# Homo sapiens IGKV1-5 (Immunoglobulin kappa variable 1-5)

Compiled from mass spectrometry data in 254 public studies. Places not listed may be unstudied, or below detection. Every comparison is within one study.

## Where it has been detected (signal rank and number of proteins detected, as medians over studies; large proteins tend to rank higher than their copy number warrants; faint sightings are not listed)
surgical drain fluid [no. 72 of 1700 (1 study)]
drain fluid [no. 73 of 1500 (1 study)]
amniotic fluid [no. 87 of 1700 (2 studies, 55 to 120)]
skull [no. 130 of 3300 (1 study)]
seroma fluid [no. 36 of 210 (1 study)]
mural thrombus [no. 130 of 1700 (1 study)]
tear fluid [no. 170 of 2100 (6 studies, 47 to 890)]
follicular fluid [no. 95 of 590 (2 studies, 72 to 120)]
blood serum [no. 89 of 320 (28 studies, middle half 73 to 110)]
feces [no. 130 of 610 (1 study)]
synovial fluid [no. 97 of 310 (3 studies, 51 to 130)]
meninges [no. 310 of 3100 (1 study)]
aqueous humor [no. 160 of 740 (6 studies, 69 to 340)]
blood plasma [no. 100 of 320 (64 studies, middle half 72 to 140)]
blood plasma (Homo sapiens with Severe acute respiratory syndrome coronavirus 2) [no. 99 of 290 (1 study)]
saliva [no. 160 of 810 (6 studies, 90 to 190)]
nasal secretions [no. 220 of 1400 (1 study)]
glomeruli [no. 420 of 3800 (2 studies, 180 to 650)]
ovary [no. 350 of 2300 (1 study)]
gingiva [no. 280 of 1400 (1 study)]
cerebrospinal fluid [no. 220 of 900 (18 studies, middle half 160 to 450)]
sputum [no. 280 of 1400 (4 studies, 71 to 640)]
olfactory mucosa [no. 470 of 3300 (1 study)]
urine [no. 260 of 1000 (10 studies, middle half 230 to 340)]
liver metastasis [no. 710 of 7000 (1 study)]
stool [no. 170 of 370 (1 study)]
ocular surface [no. 380 of 1600 (1 study)]
blood [no. 300 of 950 (3 studies, 280 to 1300)]
thoracic aorta [no. 840 of 6800 (1 study)]
bronchoalveolar lavage fluid (Homo sapiens with Severe acute respiratory syndrome coronavirus 2) [no. 280 of 720 (1 study)]
femoral artery [no. 620 of 3600 (1 study)]
gingival crevicular fluid [no. 350 of 880 (1 study)]
colon submucosa/wall [no. 660 of 3000 (1 study)]
dermal interstitial fluid [no. 460 of 1300 (1 study)]
skin [no. 680 of 2800 (7 studies, 26 to 2200)]
nasal mucosa [no. 400 of 860 (1 study)]
sonicate fluid [no. 740 of 2700 (1 study)]
aortic valve [no. 890 of 3800 (1 study)]
bronchoalveolar lavage fluid [no. 570 of 1400 (4 studies, 69 to 1800)]
tonsil [no. 1100 of 5000 (1 study)]
lung tumor [no. 1300 of 6800 (2 studies, 650 to 2000)]
wound fluid [no. 440 of 750 (1 study)]
infrarenal aorta [no. 790 of 2300 (1 study)]
pancreas [no. 1400 of 6400 (1 study)]
tear fluid and conjunctival cells [no. 640 of 1100 (1 study)]
melanoma [no. 1400 of 4800 (1 study)]
colorectal adenoma [no. 1500 of 5200 (2 studies, 1000 to 1900)]
ovarian tumor [no. 1800 of 7300 (3 studies, 1500 to 2100)]
uterine fluid [no. 1000 of 2400 (1 study)]
interventricular septum [no. 1600 of 5400 (1 study)]
carotid artery [no. 1000 of 2200 (1 study)]
seminal vesicle [no. 1000 of 1800 (1 study)]
lung [no. 1800 of 5900 (2 studies, 400 to 3300)]
kidney [no. 1200 of 2500 (2 studies, 520 to 1900)]
myocardium [no. 1900 of 6000 (1 study)]
epithelium overlying fibroblastic foci [no. 1200 of 2500 (1 study)]
right atrial appendage [no. 1500 of 3900 (1 study)]
left ventricle [no. 1900 of 6200 (3 studies, 1500 to 2600)]
breast [no. 970 of 1500 (4 studies, 350 to 3700)]
fibroblastic foci [no. 1400 of 2700 (1 study)]
glomerulus [no. 1400 of 2900 (2 studies, 280 to 2600)]
heart [no. 1800 of 4200 (1 study)]
colon goblet cells [no. 2300 of 6800 (1 study)]
skeletal muscle [no. 1600 of 3000 (3 studies, 980 to 2000)]
appendix [no. 1400 of 2000 (1 study)]
medulloblastoma [no. 2800 of 8200 (1 study)]
medulloblastoma tumor [no. 2800 of 8300 (1 study)]
thyroid [no. 1400 of 2200 (1 study)]
liver [no. 2500 of 4900 (7 studies, 1900 to 3200)]
honeycomb cyst airway [no. 2100 of 3500 (1 study)]
metastatic pancreatic ductal adenocarcinoma tumor [no. 3200 of 7000 (1 study)]
colon mucosa [no. 2600 of 4200 (1 study)]
pancreatic neuroendocrine neoplasm [no. 3500 of 7000 (1 study)]
head and neck squamous cell carcinoma tumor [no. 5800 of 9200 (1 study)]
pancreatic tumor [no. 5300 of 7600 (1 study)]

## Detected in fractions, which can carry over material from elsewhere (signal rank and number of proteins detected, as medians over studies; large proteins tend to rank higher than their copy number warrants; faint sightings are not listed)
blood plasma, depleted of abundant proteins [no. 140 of 2200 (5 studies, 130 to 640)]
ascites, soluble fraction [no. 62 of 380 (1 study)]
urine, extracellular vesicles [no. 210 of 2700 (3 studies, 150 to 300)]
blood plasma, extracellular vesicles [no. 130 of 780 (10 studies, middle half 92 to 210)]
kidney machine perfusate, depleted of abundant proteins [no. 120 of 600 (1 study)]
pericardial fluid, depleted of abundant proteins [no. 110 of 380 (1 study)]
ascites, extracellular vesicles [no. 250 of 1600 (2 studies, 210 to 290)]
cerebrospinal fluid, extracellular vesicles [no. 270 of 1300 (1 study)]
saliva, extracellular vesicles [no. 280 of 1100 (1 study)]
aorta, anion exchange late peak [no. 330 of 1200 (1 study)]
aorta, whole extract [no. 340 of 1200 (1 study)]
angular gyrus, sarkosyl-insoluble fraction [no. 1100 of 4000 (1 study)]

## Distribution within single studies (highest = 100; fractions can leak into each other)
fractions of blood plasma: extracellular vesicles 100, whole 44

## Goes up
ascending colon biopsies from pediatric patients; Crohn's disease affected area vs control: 3.1x (n=32)
ascending colon biopsies from pediatric patients; ulcerative colitis affected area vs control: 4.9x (n=30)
blood plasma of infants; biliary atresia vs healthy controls: 1.9x (n=9)
blood plasma from adult human patients with a rare dermatological genetic disease vs blood plasma from adult human control patients; rare dermatological genetic disease patients vs control patients: 1.7x (n=5)
serum from infants in a mother-infant cohort; 12 months of age vs 3 months of age: 1.9x (n=22)
pan-cytokeratin-positive keratinocytes laser-microdissected from FFPE skin biopsies of people; toxic epidermal necrolysis vs healthy skin: 2.7x (n=5)
infrarenal abdominal aorta tissue from human adults; aneurysm tissue without thrombus vs control aorta: 2x (n=5)
liver tissue of adults; autoimmune hepatitis vs metabolic dysfunction-associated steatotic liver disease: 1.5x (n=15)
formalin-fixed paraffin-embedded pancreas tissue from people; pancreatic ductal adenocarcinoma vs normal: 3.9x (n=9)
saliva of adults with stage III grade C periodontitis; 1 month after non-surgical periodontal treatment vs before treatment: 1.7x (n=10)
saliva of adults with stage III grade C periodontitis; 6 months after non-surgical periodontal treatment vs before treatment: 2x (n=10)
urine of adult people; CKD stage 5 vs healthy controls: 6.1x (n=6)
urine of adult people; CKD stage 5 vs CKD stage 1: 4x (n=9)
urine of people in living kidney transplantation; recipients 4 weeks after transplantation vs donors before transplantation: 3.6x (n=23)
urine of people in living kidney transplantation; recipients 1 year after transplantation vs donors before transplantation: 3.9x (n=4)

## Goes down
adrenal gland tissue from children; adrenocortical tumour vs normal adrenal tissue: 1.8x (n=32)
amniotic fluid supernatant from human fetal pregnancies; myelomeningocele vs healthy fetuses: 1.7x (n=18)
extracellular vesicles isolated from human blood plasma; severe vs mild COVID-19: 2.9x (n=8)
serum of patients with chronic hepatitis B; 260 weeks of antiviral treatment vs baseline: 1.7x (n=38)
immune cell-depleted cell pellets (tumor, hepatocyte and stromal cells) from liver tissue of patients with hepatocellular carcinoma; hepatocellular carcinoma tumor vs adjacent non-tumorous liver: 2x (n=29)

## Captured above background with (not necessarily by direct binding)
pooled human plasma affinity-enriched on Strep-Tactin resin with a tagged bait; streptolysin O pull-down vs GFP pull-down, undiluted plasma: quantified only in SLO 100% (n=3, technical repeats)
streptavidin-bead pull-downs from pooled human blood plasma; OxPAPC liposome pull-down vs PAPC liposome pull-down, CHAPS eluate: 3.4x (n=3)
Strep-Tactin pull-downs from pooled human blood plasma; streptolysin O pull-down vs GFP alone, undiluted plasma: 22x (n=3, technical repeats)
Strep-Tactin pull-downs from pooled human blood plasma; C5a peptidase pull-down vs GFP alone, undiluted plasma: 48x (n=3, technical repeats)
Strep-Tactin pull-downs from pooled human blood plasma; streptolysin O pull-down vs GFP alone, plasma diluted to 50%: 17x (n=3, technical repeats)
Strep-Tactin pull-downs from pooled human blood plasma; C5a peptidase pull-down vs GFP alone, plasma diluted to 50%: 31x (n=3, technical repeats)

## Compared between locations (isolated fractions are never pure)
Homo sapiens ascites; EV-rich SEC fraction vs bulk protein SEC fraction: 14x lower (n=12)
Homo sapiens blood plasma; extracellular vesicles vs neat plasma: 5.2x higher (n=2, technical repeats)
Homo sapiens extracellular vesicles; cerebrospinal fluid vs blood plasma, medulloblastoma patients: 2.3x lower (n=3)
Homo sapiens; whole adipose tissue vs stromal vascular fraction: 3.9x higher (n=7)